## UDP-galactopyranose mutase (glf) in Escherichia coli

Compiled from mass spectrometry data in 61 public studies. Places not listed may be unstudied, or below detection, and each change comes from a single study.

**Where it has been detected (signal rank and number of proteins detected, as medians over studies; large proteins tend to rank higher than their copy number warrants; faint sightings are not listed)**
cultured cells (Escherichia coli with Escherichia virus T7)	no. 240 of 2700 (1 study)
adhered cells	no. 220 of 1000 (1 study)
cultured cells (Escherichia coli with Eggerthella lenta)	no. 290 of 1300 (1 study)
cultured cells (Escherichia coli with Escherichia phage hildybeyeler)	no. 450 of 2400 (1 study)
biofilm	no. 430 of 2100 (2 studies, 290 to 570)
cultured cells	no. 400 of 1700 (51 studies, middle half 320 to 520)

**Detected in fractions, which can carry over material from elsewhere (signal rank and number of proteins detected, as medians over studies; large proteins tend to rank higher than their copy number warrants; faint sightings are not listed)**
cultured cells, 30S ribosomal particles	no. 200 of 1000 (1 study)
cultured cells, 20S particles	no. 220 of 1100 (1 study)
cultured cells, protein aggregates	no. 330 of 2400 (1 study)
cultured cells, OOPS interphase	no. 230 of 1100 (1 study)
cultured cells, membrane vesicles, gradient fraction 11	no. 300 of 1900 (1 study)
cultured cells, 40S particles	no. 270 of 1000 (1 study)
cultured cells, Tris-soluble fraction	no. 250 of 830 (1 study)
cultured cells, insoluble fraction	no. 360 of 1500 (2 studies, 240 to 490)
cultured cells, membrane vesicles, gradient fraction 10	no. 330 of 1100 (1 study)
cultured cells, membrane vesicles	no. 440 of 1500 (1 study)
cultured cells, membrane vesicles, gradient fraction 8	no. 590 of 2000 (1 study)

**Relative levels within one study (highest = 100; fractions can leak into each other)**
fractions of cultured cells: Tris-soluble fraction 100, Tris/SDS-soluble fraction 14

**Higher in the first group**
CP4-57 prophage deletion vs wild type, mid-log in LB — Escherichia coli BW25113 cultures — 1.6x (n=3)
periplasmic hGH production (Hbp signal peptide) vs empty vector — Escherichia coli W3110 Δrha cells carrying a rhamnose-inducible expression vector, grown in LB — 1.7x (n=3)
hfq deletion vs wild type — Escherichia coli K-12 MG1655 cells grown in Gutnick minimal medium and nitrogen-starved for 24 h — 1.8x (n=3)
lon E240K suppressor vs rnpA49 parent, both at 40 C — Escherichia coli K-12 MG1655 cultures — 1.3x (n=2)
5x rnpA49 amplification vs rnpA49 parent, both at 40 C — Escherichia coli K-12 MG1655 cultures — 1.4x (n=2)
glucose plus casamino acids vs glucose only, argR deletion — Escherichia coli BW25113 cells grown in M9 minimal medium — 1.5x (n=3)

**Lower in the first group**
editing-deficient IleRS vs wild-type IleRS, both with clpB deletion and valine added — Escherichia coli K-12 cells — 3x (n=4)
editing-deficient IleRS vs wild-type IleRS, both with clpB deletion and norvaline added — Escherichia coli K-12 cells — 3.2x (n=4)
valine added vs no addition, editing-deficient IleRS with clpB deletion — Escherichia coli K-12 cells — 3.4x (n=4)
norvaline added vs no addition, editing-deficient IleRS with clpB deletion — Escherichia coli K-12 cells — 2.9x (n=4); this study has 2 more such comparisons
rpoB H526Y mutant vs wild type — Escherichia coli MG1655 cultures grown to mid-log phase — 2.4x (n=3)
sdsR deletion vs wild type — Escherichia coli K-12 MG1655 cells grown in Gutnick minimal medium and nitrogen-starved for 24 h — 1.5x (n=3)

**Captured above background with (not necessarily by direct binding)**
Ap3A photoaffinity probe vs control compound con-1 — streptavidin pull-downs from wild-type Escherichia coli cell lysate — 10x (n=3)
Ap3A photoaffinity probe with UV vs without UV — streptavidin pull-downs from wild-type Escherichia coli cell lysate — 6.4x (n=3)
Ap4A photoaffinity probe vs control compound con-1 — streptavidin pull-downs from wild-type Escherichia coli cell lysate — 24x (n=3)
Ap4A photoaffinity probe with UV vs without UV — streptavidin pull-downs from wild-type Escherichia coli cell lysate — 12x (n=3)

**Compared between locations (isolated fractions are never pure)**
Tris/SDS-soluble fraction vs Tris-soluble fraction — Escherichia coli K-12 MG1655 cells grown in LB to early stationary phase — 7x lower (n=3)